rocF, arginase in Haloferax volcanii [HVO_1575]

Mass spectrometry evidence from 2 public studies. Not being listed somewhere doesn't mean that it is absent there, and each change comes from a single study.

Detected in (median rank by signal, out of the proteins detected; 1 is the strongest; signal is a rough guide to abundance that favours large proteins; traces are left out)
cultured cells	#340 of 2200 (1 study)

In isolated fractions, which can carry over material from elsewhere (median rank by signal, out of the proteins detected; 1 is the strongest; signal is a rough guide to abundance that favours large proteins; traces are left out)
cultured cells, soluble fraction	#320 of 2200 (1 study)
cultured cells, membranes	#460 of 2200 (1 study)